**Saccharomyces cerevisiae SPB4 (ATP-dependent rRNA helicase SPB4)**

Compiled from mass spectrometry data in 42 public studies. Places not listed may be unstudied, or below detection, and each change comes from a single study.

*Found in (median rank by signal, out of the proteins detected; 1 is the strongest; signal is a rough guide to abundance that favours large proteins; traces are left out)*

cultured cells  #1900 of 3700 (38 studies, middle half 1500 to 2300)

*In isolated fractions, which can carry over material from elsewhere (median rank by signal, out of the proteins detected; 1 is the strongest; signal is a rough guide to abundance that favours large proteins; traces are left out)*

cultured cells, insoluble fraction  #480 of 3300 (1 study)
cultured cells, chromatin  #620 of 4300 (2 studies, 530 to 710)
cultured cells, crude membranes  #560 of 3500 (1 study)
cultured cells, ribosomes  #510 of 1900 (1 study)
cultured cells, nucleus  #900 of 3400 (1 study)

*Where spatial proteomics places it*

nucleus  yeast cells

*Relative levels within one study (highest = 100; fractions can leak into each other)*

fractions of cultured cells: ER membranes, Rtn1 immunoisolation 100, crude membranes 82, whole 44, carbonate-washed membranes 35
fractions of cultured cells: 78,000 g pellet 100, 24,000 g pellet 46, 1,000 g pellet 44, 6,000 g pellet 35, down to 3,000 g pellet 25

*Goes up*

Zeocin vs untreated, in wild-type cells, in chromatin fraction of alpha-factor G1-arrested Saccharomyces cerevisiae cells: 1.4x (n=3)
2 h recovery vs YPE growth, wild type, in Saccharomyces cerevisiae cells: 1.7x (n=3)

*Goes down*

tunicamycin (4 h) vs untreated, in wild-type Saccharomyces cerevisiae cells grown in SCD medium: 2.4x (n=4)
tunicamycin (4 h) vs untreated, in rpn4 deletion cells, in wild-type Saccharomyces cerevisiae cells grown in SCD medium: 1.7x (n=4)
nitrogen limitation (C/N 30) vs carbon limitation, in Saccharomyces cerevisiae chemostat cultures at dilution rate 0.2 per hour: 1.3x (n=2)
nitrogen limitation (C/N 50) vs carbon limitation, in Saccharomyces cerevisiae chemostat cultures at dilution rate 0.2 per hour: 1.3x (n=2)
42 °C for 60 min vs 25 °C, wild type, in Saccharomyces cerevisiae cells: quantified only in WT soluble 25C (n=3)
42 °C for 60 min vs 25 °C, Hsf1-depleted Msn2/4-deleted cells, in Saccharomyces cerevisiae cells: quantified only in Mutant soluble 25C (n=3)

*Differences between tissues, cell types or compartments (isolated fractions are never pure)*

pellet vs supernatant fraction, unstressed, in high-speed sedimentation fractions of cross-linked lysate of Saccharomyces cerevisiae cells expressing Myc-tagged Tpk3: quantified only in pellet unstressed (n=3)
Elo3-isolated ER membranes vs whole cell lysate, in Saccharomyces cerevisiae cells expressing Elo3 bait grown in SCD complete medium: 1.3x lower (n=3)
Rtn1-isolated ER membranes vs whole cell lysate, in Saccharomyces cerevisiae cells expressing Rtn1 bait grown in SCD complete medium: 1.3x lower (n=3)